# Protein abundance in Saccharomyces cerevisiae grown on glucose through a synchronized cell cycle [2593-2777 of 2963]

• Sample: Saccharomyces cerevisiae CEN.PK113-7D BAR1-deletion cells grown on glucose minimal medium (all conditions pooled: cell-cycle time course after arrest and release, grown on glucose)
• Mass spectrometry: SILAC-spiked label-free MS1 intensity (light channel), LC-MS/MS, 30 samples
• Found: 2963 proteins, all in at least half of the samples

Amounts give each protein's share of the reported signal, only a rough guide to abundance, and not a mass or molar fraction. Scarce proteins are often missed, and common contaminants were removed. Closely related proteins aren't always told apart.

Transaminated amino acid decarboxylase (ARO10): 1.8 ppm, found in 24 of 30; Kinesin-like protein KAR3 (KAR3): 1.8 ppm, found in 29 of 30; Probable 1,3-beta-glucanosyltransferase GAS3 (GAS3): 1.8 ppm, found in 18 of 30; Transcription initiation factor IIE subunit alpha (TFA1): 1.8 ppm, found in 17 of 30; Signal peptidase complex subunit 1 (SPC1): 1.8 ppm, found in 20 of 30; Putative aryl-alcohol dehydrogenase AAD16 (AAD16): 1.8 ppm, found in 28 of 30; Putative lipoate-protein ligase A (AIM22): 1.7 ppm, found in 24 of 30; ER membrane protein complex subunit 4 (EMC4): 1.7 ppm, found in 19 of 30; Serine/threonine-protein kinase HAL5 (HAL5): 1.7 ppm; 1,3-beta-glucan synthase component GSC2 (GSC2): 1.7 ppm, found in 23 of 30; Phospholipid-transporting ATPase DNF1 (DNF1): 1.7 ppm, found in 26 of 30; Histone deacetylase complex subunit CTI6 (CTI6): 1.7 ppm, found in 24 of 30; GPI transamidase component GPI16 (GPI16): 1.7 ppm, found in 25 of 30; Vacuolar protein sorting-associated protein 28 (VPS28): 1.7 ppm, found in 27 of 30; Thiamine biosynthetic bifunctional enzyme (THI6): 1.7 ppm; Initiation-specific alpha-1,6-mannosyltransferase (OCH1): 1.7 ppm, found in 28 of 30.
Dynein heavy chain, cytoplasmic (DYN1): 1.7 ppm, found in 25 of 30; Target of rapamycin complex subunit LST8 (LST8): 1.7 ppm, found in 15 of 30; U2 small nuclear ribonucleoprotein B'' (MSL1): 1.7 ppm, found in 21 of 30; rRNA-processing protein FCF2 (FCF2): 1.7 ppm, found in 16 of 30; ATP-dependent RNA helicase FAL1 (FAL1): 1.7 ppm, found in 22 of 30; Tubulin-specific chaperone C (CIN2): 1.7 ppm, found in 19 of 30; 3-hydroxy-3-methylglutaryl-coenzyme A reductase 2 (HMG2): 1.7 ppm, found in 25 of 30; Adenylate cyclase (CYR1): 1.7 ppm; GTP-binding protein GTR1 (GTR1): 1.7 ppm, found in 23 of 30; Kelch repeat-containing protein 2 (KEL2): 1.7 ppm, found in 27 of 30; Zinc-regulated GTPase metalloprotein activator 1 (ZNG1): 1.7 ppm, found in 17 of 30; Protein OS-9 homolog (YOS9): 1.7 ppm, found in 16 of 30; Regulatory protein SIR3 (SIR3): 1.7 ppm; Oxidant-induced cell-cycle arrest protein 5 (OCA5): 1.7 ppm, found in 27 of 30; Vacuolar protein sorting-associated protein 53 (VPS53): 1.7 ppm, found in 29 of 30; rRNA biogenesis protein RRP36 (RRP36): 1.6 ppm, found in 16 of 30.
[Pyruvate dehydrogenase [acetyl-transferring]]-phosphatase 1, mitochondrial (PTC5): 1.6 ppm, found in 21 of 30; MIOREX complex component 12 (MRX12): 1.6 ppm, found in 19 of 30; Ubiquitin-like modifier-activating enzyme ATG7 (ATG7): 1.6 ppm, found in 28 of 30; Mitochondrial import inner membrane translocase subunit TIM22 (TIM22): 1.6 ppm, found in 21 of 30; Mitochondrial RNA-splicing protein MRS3 (MRS3): 1.6 ppm, found in 25 of 30; Mediator of RNA polymerase II transcription subunit 1 (MED1): 1.6 ppm, found in 25 of 30; Class E vacuolar protein-sorting machinery protein HSE1 (HSE1): 1.6 ppm, found in 23 of 30; Cohesin subunit SCC3 (IRR1): 1.6 ppm, found in 27 of 30; Kynurenine formamidase (BNA7): 1.6 ppm, found in 28 of 30; Transposon Ty1-NL1 Gag-Pol polyprotein (TY1B-NL1): 1.6 ppm, found in 19 of 30; Protein MPE1 (MPE1): 1.6 ppm, found in 21 of 30; 5-demethoxyubiquinone hydroxylase, mitochondrial (CAT5): 1.6 ppm, found in 25 of 30; Serine/threonine-protein kinase CLA4 (CLA4): 1.6 ppm, found in 21 of 30; t-SNARE affecting a late Golgi compartment protein 1 (TLG1): 1.6 ppm, found in 19 of 30; DASH complex subunit SPC19 (SPC19): 1.6 ppm, found in 18 of 30; Serine/threonine-protein kinase AKL1 (AKL1): 1.5 ppm.
Protein JLP2 (JLP2): 1.5 ppm, found in 24 of 30; GID complex subunit 7 (GID7): 1.5 ppm, found in 15 of 30; General transcription and DNA repair factor IIH subunit TFB1 (TFB1): 1.5 ppm, found in 26 of 30; Large ribosomal subunit protein bL32m (MRPL32): 1.5 ppm, found in 17 of 30; Protein SVP26 (SVP26): 1.5 ppm, found in 19 of 30; Iron-sulfur assembly protein 1 (ISA1): 1.5 ppm, found in 28 of 30; Protein TBF1 (TBF1): 1.5 ppm, found in 28 of 30; Stress response protein NST1 (NST1): 1.5 ppm, found in 27 of 30; 3',5'-cyclic-nucleotide phosphodiesterase 2 (PDE2): 1.5 ppm, found in 28 of 30; Conserved oligomeric Golgi complex subunit 3 (COG3): 1.5 ppm, found in 23 of 30; Peroxiredoxin TSA2 (TSA2): 1.5 ppm, found in 24 of 30; SWI5-dependent HO expression protein 2 (SHE2): 1.5 ppm, found in 29 of 30; Sporulation-specific wall maturation protein (SPS100): 1.5 ppm, found in 20 of 30; General transcription and DNA repair factor IIH subunit TFB5 (TFB5): 1.5 ppm, found in 22 of 30; Transcription regulatory protein SNF6 (SNF6): 1.5 ppm, found in 19 of 30; DNA repair protein RAD50 (RAD50): 1.5 ppm, found in 25 of 30.
Glutamyl-tRNA(Gln) amidotransferase subunit B, mitochondrial (PET112): 1.5 ppm, found in 19 of 30; Protein MLF3 (MLF3): 1.5 ppm, found in 19 of 30; Protein FMP32, mitochondrial (FMP32): 1.4 ppm, found in 20 of 30; 3',5'-cyclic-nucleotide phosphodiesterase 1 (PDE1): 1.4 ppm, found in 21 of 30; ARF guanine-nucleotide exchange factor 2 (GEA2): 1.4 ppm, found in 28 of 30; GTPase-activating protein GYP2 (MDR1): 1.4 ppm, found in 21 of 30; Chromatin assembly factor 1 subunit A (RLF2): 1.4 ppm, found in 29 of 30; Phospholipid:diacylglycerol acyltransferase (LRO1): 1.4 ppm, found in 24 of 30; Protein HSH49 (HSH49): 1.4 ppm, found in 20 of 30; Vacuolar transporter chaperone 3 complex subunit 3 (VTC3): 1.4 ppm, found in 26 of 30; Uncharacterized protein YJL049W (YJL049W): 1.4 ppm, found in 23 of 30; Protein JSN1 (JSN1): 1.4 ppm, found in 27 of 30; Glucosidase 2 subunit alpha (ROT2): 1.4 ppm, found in 15 of 30; ULP1-interacting protein 4 (UIP4): 1.4 ppm, found in 28 of 30; Trafficking protein particle complex subunit 20 (TRS20): 1.4 ppm, found in 17 of 30; Cytoplasmic tRNA 2-thiolation protein 2 (NCS2): 1.4 ppm, found in 24 of 30.
GLC7-interacting protein 4 (GIP4): 1.3 ppm, found in 29 of 30; Calcium channel YVC1 (YVC1): 1.3 ppm, found in 22 of 30; Sigma-like sequence protein 1, mitochondrial (SLS1): 1.3 ppm, found in 27 of 30; Outer spore wall protein 7 (OSW7): 1.3 ppm, found in 28 of 30; HDA1 complex subunit 2 (HDA2): 1.3 ppm, found in 26 of 30; Protein EFR3 (EFR3): 1.3 ppm, found in 25 of 30; Ubiquinone biosynthesis protein COQ4, mitochondrial (COQ4): 1.3 ppm, found in 17 of 30; Regulatory protein SIR4 (SIR4): 1.3 ppm, found in 16 of 30; Imitation switch two complex protein 1 (ITC1): 1.3 ppm, found in 16 of 30; Histone acetyltransferase HPA2 (HPA2): 1.3 ppm, found in 27 of 30; Zinc finger protein GIS2 (GIS2): 1.3 ppm, found in 20 of 30; Peptide chain release factor 1, mitochondrial (MRF1): 1.3 ppm, found in 22 of 30; Uncharacterized protein YGR237C (YGR237C): 1.3 ppm, found in 28 of 30; Stationary phase protein 4 (SPG4): 1.3 ppm, found in 18 of 30; Rho-type GTPase-activating protein 1 (RGA1): 1.3 ppm, found in 26 of 30; Heat shock transcription factor (HSF1): 1.3 ppm, found in 19 of 30.
Probable glutamine amidotransferase DUG3 (DUG3): 1.3 ppm, found in 21 of 30; Protein STB1 (STB1): 1.3 ppm, found in 27 of 30; Elongation factor 3B (HEF3): 1.3 ppm, found in 28 of 30; Nucleolar protein 19 (NOP19): 1.3 ppm, found in 18 of 30; Exocyst complex component SEC6 (SEC6): 1.2 ppm, found in 27 of 30; MIOREX complex component 3 (MRX3): 1.2 ppm, found in 17 of 30; Riboflavin kinase (FMN1): 1.2 ppm, found in 21 of 30; Transcriptional regulatory protein RCO1 (RCO1): 1.2 ppm, found in 21 of 30; Mediator of RNA polymerase II transcription subunit 8 (MED8): 1.2 ppm, found in 15 of 30; Copper transport protein CTR1 (CTR1): 1.2 ppm, found in 25 of 30; Inner kinetochore subunit MHF2 (MHF2): 1.2 ppm, found in 25 of 30; Sister chromatid cohesion protein 1 (MCD1): 1.2 ppm, found in 19 of 30; Uncharacterized protein YJL133C-A (YJL133C-A): 1.2 ppm, found in 15 of 30; Transcription initiation factor TFIID subunit 11 (TAF11): 1.2 ppm, found in 21 of 30; Spindle assembly checkpoint component MAD1 (MAD1): 1.2 ppm, found in 27 of 30; Ribosome-releasing factor 2, mitochondrial (MEF2): 1.2 ppm, found in 18 of 30.
Protein transport protein SEC39 (SEC39): 1.2 ppm, found in 24 of 30; Myosin light chain 2 (MLC2): 1.2 ppm, found in 16 of 30; Uncharacterized protein YBR255C-A (YBR255C-A): 1.2 ppm, found in 22 of 30; Phosphatidyl-N-methylethanolamine N-methyltransferase (OPI3): 1.2 ppm, found in 23 of 30; Protein BUR2 (BUR2): 1.2 ppm, found in 15 of 30; Type 2A phosphatase-associated protein 42 (TAP42): 1.2 ppm, found in 20 of 30; Protein MON2 (MON2): 1.2 ppm, found in 29 of 30; Regulator of the glycerol channel 1 (RGC1): 1.2 ppm, found in 26 of 30; Oligo-1,6-glucosidase IMA1 (IMA1): 1.2 ppm, found in 25 of 30; Nucleoporin NUP84 (NUP84): 1.1 ppm, found in 22 of 30; Pleckstrin homology domain protein OPY1 (OPY1): 1.1 ppm, found in 26 of 30; J protein JJJ1 (JJJ1): 1.1 ppm, found in 29 of 30; Transcriptional activator HAA1 (HAA1): 1.1 ppm, found in 22 of 30; Conserved oligomeric Golgi complex subunit 5 (COG5): 1.1 ppm, found in 18 of 30; Transcriptional activator HAP2 (HAP2): 1.1 ppm, found in 25 of 30; Sporulation-specific chitinase 2 (CTS2): 1.1 ppm, found in 18 of 30.
Methionine--tRNA ligase, mitochondrial (MSM1): 1.1 ppm, found in 19 of 30; Ribonucleases P/MRP protein subunit POP8 (POP8): 1.1 ppm, found in 23 of 30; Ubiquitin carboxyl-terminal hydrolase 13 (UBP13): 1.1 ppm, found in 28 of 30; Probable ATP-dependent RNA helicase DHR2 (DHR2): 1.1 ppm, found in 24 of 30; Negative growth regulatory protein NGR1 (NGR1): 1.1 ppm, found in 17 of 30; Suppressor of lethality of KEX2 GAS1 double null mutant protein 1 (SKG1): 1.1 ppm, found in 29 of 30; HMG2-induced ER-remodeling protein 1 (HER1): 1.1 ppm; Proteasome chaperone 3 (IRC25): 1.1 ppm, found in 26 of 30; Protein SLG1 (SLG1): 1.1 ppm, found in 18 of 30; Pre-mRNA-splicing helicase BRR2 (BRR2): 1.1 ppm, found in 18 of 30; Retrograde regulation protein 1 (RTG1): 1.1 ppm, found in 24 of 30; Leucine carboxyl methyltransferase 1 (PPM1): 1.1 ppm, found in 17 of 30; Ureidoglycolate lyase (DAL3): 1.1 ppm, found in 19 of 30; Structural maintenance of chromosomes protein 2 (SMC2): 1.1 ppm, found in 29 of 30; Branchpoint-bridging protein (MSL5): 1.1 ppm, found in 29 of 30; DNA repair protein RAD7 (RAD7): 1.1 ppm, found in 21 of 30.
Succinate dehydrogenase [ubiquinone] flavoprotein subunit 2, mitochondrial (YJL045W): 1.1 ppm, found in 26 of 30; Pre-mRNA-splicing factor PRP11 (PRP11): 1.1 ppm, found in 17 of 30; Transcription regulatory protein SNF12 (SNF12): 1.1 ppm, found in 20 of 30; Nonsense-mediated mRNA decay protein 2 (NMD2): 1.1 ppm, found in 25 of 30; SIR4-interacting protein SIF2 (SIF2): 1.1 ppm, found in 23 of 30; ISWI one complex protein 4 (IOC4): 1.1 ppm, found in 29 of 30; Exocyst complex component EXO84 (EXO84): 1 ppm, found in 27 of 30; Retrograde regulation protein 3 (RTG3): 1 ppm, found in 21 of 30; Uncharacterized protein YOR238W (YOR238W): 1 ppm, found in 24 of 30; Target of rapamycin complex 1 subunit TCO89 (TCO89): 1 ppm, found in 19 of 30; Peroxisomal membrane protein LPX1 (LPX1): 1 ppm, found in 28 of 30; Clathrin coat assembly protein AP180B (YAP1802): 1 ppm, found in 21 of 30; Cytochrome c oxidase-assembly factor COX23, mitochondrial (COX23): 1 ppm, found in 24 of 30; Vacuolar protein sorting-associated protein 41 (VPS41): 1 ppm, found in 28 of 30; Monothiol glutaredoxin-7 (GRX7): 1 ppm, found in 17 of 30; Syntaxin-8 (SYN8): 1 ppm, found in 18 of 30.
Kinetochore protein SPC24 (SPC24): 1 ppm, found in 22 of 30; Pyruvate decarboxylase isozyme 3 (PDC6): 1 ppm, found in 23 of 30; Transcriptional regulatory protein SAP30 (SAP30): 1 ppm, found in 16 of 30; Octanoyltransferase, mitochondrial (LIP2): 1 ppm, found in 21 of 30; Purine-cytosine permease FCY2 (FCY2): 1 ppm, found in 16 of 30; FAS1 domain-containing protein YDR262W (YDR262W): 0.99 ppm, found in 22 of 30; Transcription initiation factor TFIID subunit 8 (TAF8): 0.99 ppm, found in 22 of 30; Mitochondrial intermediate peptidase (OCT1): 0.98 ppm, found in 16 of 30; Vacuolar basic amino acid transporter 4 (VBA4): 0.98 ppm; ATP-dependent RNA helicase DBP6 (DBP6): 0.98 ppm, found in 16 of 30; Poly(A) RNA polymerase protein 2 (PAP2): 0.98 ppm, found in 15 of 30; Dehydrodolichyl diphosphate synthase complex subunit RER2 (RER2): 0.98 ppm, found in 22 of 30; Killer toxin-resistance protein 5 (KRE5): 0.97 ppm, found in 24 of 30; Sterol esterase 1 (YEH1): 0.97 ppm, found in 19 of 30; Guanine nucleotide exchange factor subunit RIC1 (RIC1): 0.96 ppm, found in 15 of 30; DNA damage-responsive transcriptional repressor RPH1 (RPH1): 0.96 ppm, found in 28 of 30.
Transcription factor SFP1 (SFP1): 0.96 ppm; Vacuolar protein sorting-associated protein 52 (VPS52): 0.95 ppm, found in 24 of 30; Truncated non-functional calcium-binding mitochondrial carrier SAL1-1 (SAL1): 0.94 ppm, found in 23 of 30; Dolichyl-diphosphooligosaccharide--protein glycosyltransferase subunit STT3 (STT3): 0.94 ppm, found in 23 of 30; Exportin-T (LOS1): 0.94 ppm, found in 21 of 30; Vacuolar basic amino acid transporter VSB1 (VSB1): 0.94 ppm, found in 27 of 30; DNA repair and recombination protein RDH54 (RDH54): 0.94 ppm, found in 18 of 30; Calcium-binding protein NCS-1 (FRQ1): 0.94 ppm, found in 15 of 30; Putative nitronate monooxygenase (YJR149W): 0.93 ppm, found in 17 of 30.